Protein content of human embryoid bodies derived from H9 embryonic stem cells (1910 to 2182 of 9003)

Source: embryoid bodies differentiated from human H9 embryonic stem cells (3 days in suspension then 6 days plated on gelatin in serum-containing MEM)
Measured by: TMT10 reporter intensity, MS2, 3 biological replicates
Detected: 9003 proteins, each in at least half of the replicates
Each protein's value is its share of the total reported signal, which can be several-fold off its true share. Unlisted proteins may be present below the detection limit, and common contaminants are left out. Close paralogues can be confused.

1910. MAP7 [Q14244]: 0.014%
1911. PPP6C [O00743]: 0.014%
1912. ARRB2 [P32121]: 0.014%
1913. WDR18 [Q9BV38]: 0.014%
1914. UBLCP1 [Q8WVY7]: 0.014%
1915. ORC2 [Q13416]: 0.014%
1916. UTP4 [Q969X6]: 0.014%
1917. BCAS2 [O75934]: 0.014%
1918. GFUS [Q13630]: 0.014%
1919. BCCIP [Q9P287]: 0.014%
1920. DHX57 [Q6P158]: 0.014%
1921. AP1G1 [O43747]: 0.014%
1922. RAB8A [P61006]: 0.014%
1923. PDK3 [Q15120]: 0.014%
1924. GPS1 [Q13098]: 0.014%
1925. ECI2 [O75521]: 0.014%
1926. GRHPR [Q9UBQ7]: 0.014%
1927. NECTIN2 [Q92692]: 0.014%
1928. DSC2 [Q02487]: 0.014%
1929. SLC4A1AP [Q9BWU0]: 0.014%
1930. ECHDC1 [Q9NTX5]: 0.014%
1931. CSNK2B [P67870]: 0.014%
1932. PARG [Q86W56]: 0.014%
1933. SNX12 [Q9UMY4]: 0.014%
1934. SRSF11 [Q05519]: 0.014%
1935. PTPRF [P10586]: 0.014%
1936. DNAJC2 [Q99543]: 0.014%
1937. C1QBP [Q07021]: 0.014%
1938. SBNO1 [A3KN83]: 0.014%
1939. ATP6V1C1 [P21283]: 0.014%
1940. PKP2 [Q99959]: 0.014%
1941. SMARCB1 [Q12824]: 0.014%
1942. BDH2 [Q9BUT1]: 0.014%
1943. REPS1 [Q96D71]: 0.014%
1944. PCCB [P05166]: 0.014%
1945. PMM2 [O15305]: 0.014%
1946. INCENP [Q9NQS7]: 0.014%
1947. RBPJ [Q06330]: 0.014%
1948. GEMIN4 [P57678]: 0.014%
1949. YKT6 [O15498]: 0.014%
1950. ILKAP [Q9H0C8]: 0.014%
1951. KDM5B [Q9UGL1]: 0.014%
1952. PTPN2 [P17706]: 0.014%
1953. THUMPD3 [Q9BV44]: 0.014%
1954. PCMT1 [P22061]: 0.014%
1955. LRRFIP1 [Q32MZ4]: 0.014%
1956. YTHDF3 [Q7Z739]: 0.014%
1957. NOVA2 [Q9UNW9]: 0.014%
1958. RPL22 [P35268]: 0.014%
1959. HDAC1 [Q13547]: 0.014%
1960. EIF2AK2 [P19525]: 0.014%
1961. POLR3E [Q9NVU0]: 0.014%
1962. TEX10 [Q9NXF1]: 0.014%
1963. CTNNBL1 [Q8WYA6]: 0.014%
1964. SCPEP1 [Q9HB40]: 0.014%
1965. ARID4B [Q4LE39]: 0.014%
1966. TAX1BP1 [Q86VP1]: 0.014%
1967. MORF4L1 [Q9UBU8]: 0.014%
1968. ERLIN1 [O75477]: 0.014%
1969. IRGQ [Q8WZA9]: 0.014%
1970. CDC40 [O60508]: 0.014%
1971. SMAP [O00193]: 0.014%
1972. NCAPG2 [Q86XI2]: 0.014%
1973. MRPL3 [P09001]: 0.014%
1974. PPP1R18 [Q6NYC8]: 0.014%
1975. TRMT1L [Q7Z2T5]: 0.014%
1976. AASDHPPT [Q9NRN7]: 0.014%
1977. ITGA1 [P56199]: 0.014%
1978. MGME1 [Q9BQP7]: 0.014%
1979. UBFD1 [O14562]: 0.014%
1980. CLU [P10909]: 0.014%
1981. GLB1 [P16278]: 0.014%
1982. SURF6 [O75683]: 0.014%
1983. DHX8 [Q14562]: 0.014%
1984. RNF2 [Q99496]: 0.014%
1985. ZRANB2 [O95218]: 0.014%
1986. SIRT1 [Q96EB6]: 0.014%
1987. RAB11FIP1 [Q6WKZ4]: 0.014%
1988. MRC2 [Q9UBG0]: 0.014%
1989. GGCT [O75223]: 0.014%
1990. APPL2 [Q8NEU8]: 0.014%
1991. NAXE [Q8NCW5]: 0.014%
1992. VAPB [O95292]: 0.014%
1993. TMTC3 [Q6ZXV5]: 0.014%
1994. VAT1L [Q9HCJ6]: 0.014%
1995. HMGN5 [P82970]: 0.014%
1996. NELFA [Q9H3P2]: 0.014%
1997. ARHGAP12 [Q1RLN5]: 0.014%
1998. KIF23 [Q02241]: 0.014%
1999. MRPS26 [Q9BYN8]: 0.014%
2000. INPPL1 [O15357]: 0.014%
2001. ZC3H13 [Q5T200]: 0.014%
2002. NAA25 [Q14CX7]: 0.014%
2003. PACS1 [Q6VY07]: 0.014%
2004. LZTFL1 [Q9NQ48]: 0.014%
2005. ACBD3 [Q9H3P7]: 0.014%
2006. RCOR2 [Q8IZ40]: 0.014%
2007. DUT [P33316]: 0.014%
2008. MAT2B [Q9NZL9]: 0.014%
2009. TXNDC17 [Q9BRA2]: 0.014%
2010. DRG1 [Q9Y295]: 0.014%
2011. ATP5PD [O75947]: 0.014%
2012. MAP7D3 [Q8IWC1]: 0.014%
2013. C2CD5 [Q86YS7]: 0.014%
2014. CSTF2T [Q9H0L4]: 0.014%
2015. DARS2 [Q6PI48]: 0.014%
2016. RB1CC1 [Q8TDY2]: 0.014%
2017. UBE2K [P61086]: 0.014%
2018. SYAP1 [Q96A49]: 0.014%
2019. KLC2 [Q9H0B6]: 0.014%
2020. ANKLE2 [Q86XL3]: 0.014%
2021. TRAPPC8 [Q9Y2L5]: 0.014%
2022. BRD8 [Q9H0E9]: 0.014%
2023. ERBB2 [P04626]: 0.014%
2024. EIF1AX [P47813]: 0.014%
2025. MRPL1 [Q9BYD6]: 0.014%
2026. RNASEH2A [O75792]: 0.014%
2027. NRAS [P01111]: 0.014%
2028. RPS23 [P62266]: 0.014%
2029. ELOC [Q15369]: 0.014%
2030. FHOD1 [Q9Y613]: 0.014%
2031. RBM4 [Q9BWF3]: 0.014%
2032. ANP32B [Q92688]: 0.014%
2033. PTBP2 [Q9UKA9]: 0.014%
2034. KDM5C [P41229]: 0.014%
2035. PAFAH1B3 [Q15102]: 0.014%
2036. SELENOH [Q8IZQ5]: 0.014%
2037. PWP2 [Q15269]: 0.014%
2038. MRPL37 [Q9BZE1]: 0.014%
2039. YTHDC2 [Q9H6S0]: 0.014%
2040. EXOSC8 [Q96B26]: 0.014%
2041. POLR1B [Q9H9Y6]: 0.014%
2042. KHDRBS3 [O75525]: 0.014%
2043. GMFB [P60983]: 0.014%
2044. PPP1CA [P62136]: 0.014%
2045. MRPL2 [Q5T653]: 0.014%
2046. STK38 [Q15208]: 0.014%
2047. CRTAP [O75718]: 0.014%
2048. ZC2HC1A [Q96GY0]: 0.014%
2049. CA2 [P00918]: 0.014%
2050. C15orf38-AP3S2 [A0A0A6YYH1]: 0.014%
2051. ABCF3 [Q9NUQ8]: 0.014%
2052. DCTN4 [Q9UJW0]: 0.014%
2053. HMGN4 [O00479]: 0.014%
2054. TSNAX [Q99598]: 0.014%
2055. GRPEL1 [Q9HAV7]: 0.014%
2056. RNGTT [O60942]: 0.014%
2057. ARPC5 [O15511]: 0.014%
2058. PIK3R4 [Q99570]: 0.014%
2059. AKR7A2 [O43488]: 0.014%
2060. DHX38 [Q92620]: 0.014%
2061. STXBP1 [P61764]: 0.014%
2062. TNS3 [Q68CZ2]: 0.014%
2063. BAX [Q07812]: 0.014%
2064. PSMB2 [P49721]: 0.014%
2065. UPF3B [Q9BZI7]: 0.014%
2066. CRKL [P46109]: 0.014%
2067. PHPT1 [Q9NRX4]: 0.014%
2068. TACC3 [Q9Y6A5]: 0.014%
2069. BRIX1 [Q8TDN6]: 0.014%
2070. METTL3 [Q86U44]: 0.013%
2071. METAP1 [P53582]: 0.013%
2072. AP2A2 [O94973]: 0.013%
2073. HDAC6 [Q9UBN7]: 0.013%
2074. SEC16A [O15027]: 0.013%
2075. PALS2 [Q9NZW5]: 0.013%
2076. NBN [O60934]: 0.013%
2077. ZC3HAV1 [Q7Z2W4]: 0.013%
2078. CGNL1 [Q0VF96]: 0.013%
2079. EIF3J [O75822]: 0.013%
2080. CHMP4B [Q9H444]: 0.013%
2081. ARMCX3 [Q9UH62]: 0.013%
2082. MICAL3 [Q7RTP6]: 0.013%
2083. IFI16 [Q16666]: 0.013%
2084. XAB2 [Q9HCS7]: 0.013%
2085. EPHA2 [P29317]: 0.013%
2086. HSPA14 [Q0VDF9]: 0.013%
2087. FNBP1L [Q5T0N5]: 0.013%
2088. STAT3 [P40763]: 0.013%
2089. TBCB [Q99426]: 0.013%
2090. SACM1L [Q9NTJ5]: 0.013%
2091. ENSA [O43768]: 0.013%
2092. EXOC8 [Q8IYI6]: 0.013%
2093. GRB2 [P62993]: 0.013%
2094. KAT7 [O95251]: 0.013%
2095. RBM22 [Q9NW64]: 0.013%
2096. MMS19 [Q96T76]: 0.013%
2097. EPB41L5 [Q9HCM4]: 0.013%
2098. ARHGAP5 [Q13017]: 0.013%
2099. ZC3HC1 [Q86WB0]: 0.013%
2100. FMNL2 [Q96PY5]: 0.013%
2101. FABP3 [P05413]: 0.013%
2102. NDUFA10 [O95299]: 0.013%
2103. PSMD5 [Q16401]: 0.013%
2104. TUBB3 [Q13509]: 0.013%
2105. ZC3H7A [Q8IWR0]: 0.013%
2106. UTP25 [Q68CQ4]: 0.013%
2107. ATP2C1 [P98194]: 0.013%
2108. TRMT5 [Q32P41]: 0.013%
2109. QPRT [Q15274]: 0.013%
2110. WDR48 [Q8TAF3]: 0.013%
2111. DAPK3 [O43293]: 0.013%
2112. GET3 [O43681]: 0.013%
2113. ZC3H7B [Q9UGR2]: 0.013%
2114. MRPL15 [Q9P015]: 0.013%
2115. WASHC4 [Q2M389]: 0.013%
2116. SLC25A1 [P53007]: 0.013%
2117. TM9SF4 [Q92544]: 0.013%
2118. ACP1 [P24666]: 0.013%
2119. PLPBP [O94903]: 0.013%
2120. TECR [Q9NZ01]: 0.013%
2121. CAPG [P40121]: 0.013%
2122. SPTLC2 [O15270]: 0.013%
2123. LGALS3BP [Q08380]: 0.013%
2124. RAB35 [Q15286]: 0.013%
2125. ASS1 [P00966]: 0.013%
2126. OTUB1 [Q96FW1]: 0.013%
2127. NOL10 [Q9BSC4]: 0.013%
2128. DBI [P07108]: 0.013%
2129. SNRPB2 [P08579]: 0.013%
2130. NUF2 [Q9BZD4]: 0.013%
2131. EIF3K [Q9UBQ5]: 0.013%
2132. OAT [P04181]: 0.013%
2133. UROD [P06132]: 0.013%
2134. ELOA [Q14241]: 0.013%
2135. RASA1 [P20936]: 0.013%
2136. FADS1 [A0A0A0MR51]: 0.013%
2137. UFD1 [Q92890]: 0.013%
2138. ACY1 [Q03154]: 0.013%
2139. TRIM25 [Q14258]: 0.013%
2140. FBLN2 [P98095]: 0.013%
2141. SORL1 [Q92673]: 0.013%
2142. AGO1 [Q9UL18]: 0.013%
2143. PATL1 [Q86TB9]: 0.013%
2144. CLSTN1 [O94985]: 0.013%
2145. VPS45 [Q9NRW7]: 0.013%
2146. ZMPSTE24 [O75844]: 0.013%
2147. NEDD4L [Q96PU5]: 0.013%
2148. FIP1L1 [A0A0B4J203]: 0.013%
2149. L2HGDH [Q9H9P8]: 0.013%
2150. UBAP2 [Q5T6F2]: 0.013%
2151. URB1 [O60287]: 0.013%
2152. LUC7L [Q9NQ29]: 0.013%
2153. PRELP [P51888]: 0.013%
2154. FHL2 [Q14192]: 0.013%
2155. TMX3 [Q96JJ7]: 0.013%
2156. GPC6 [Q9Y625]: 0.013%
2157. ALDH16A1 [Q8IZ83]: 0.013%
2158. ARFGAP2 [Q8N6H7]: 0.013%
2159. QDPR [P09417]: 0.013%
2160. FKBP15 [Q5T1M5]: 0.013%
2161. OSBPL9 [Q96SU4]: 0.013%
2162. MPHOSPH10 [O00566]: 0.013%
2163. RRAGC [Q9HB90]: 0.013%
2164. HACD3 [Q9P035]: 0.013%
2165. SMAD4 [Q13485]: 0.013%
2166. UBXN4 [Q92575]: 0.013%
2167. MARK2 [Q7KZI7]: 0.013%
2168. EHD4 [Q9H223]: 0.013%
2169. TM9SF3 [Q9HD45]: 0.013%
2170. STK4 [Q13043]: 0.013%
2171. CAPZA2 [P47755]: 0.013%
2172. PKN1 [Q16512]: 0.013%
2173. JMJD1C [Q15652]: 0.013%
2174. STK10 [O94804]: 0.013%
2175. HINT1 [P49773]: 0.013%
2176. PI4KA [P42356]: 0.013%
2177. WDR70 [Q9NW82]: 0.013%
2178. TSG101 [Q99816]: 0.013%
2179. ACAD9 [Q9H845]: 0.013%
2180. DNAJB11 [Q9UBS4]: 0.013%
2181. UBR2 [Q8IWV8]: 0.013%
2182. ABLIM1 [O14639]: 0.013%